Title: SLC9A6 – Sodium/hydrogen exchanger, Macaca fascicularis [A0A2K5WWL7]

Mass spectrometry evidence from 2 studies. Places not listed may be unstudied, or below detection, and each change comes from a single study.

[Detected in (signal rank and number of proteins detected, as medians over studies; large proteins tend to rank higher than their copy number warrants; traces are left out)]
cerebral cortex  no. 2300 of 5300 (1 study)
spinal cord  no. 3200 of 5200 (1 study)

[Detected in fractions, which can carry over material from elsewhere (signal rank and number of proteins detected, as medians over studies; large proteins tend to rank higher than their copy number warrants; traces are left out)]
cerebral cortex, synaptosomes  no. 1800 of 7900 (1 study)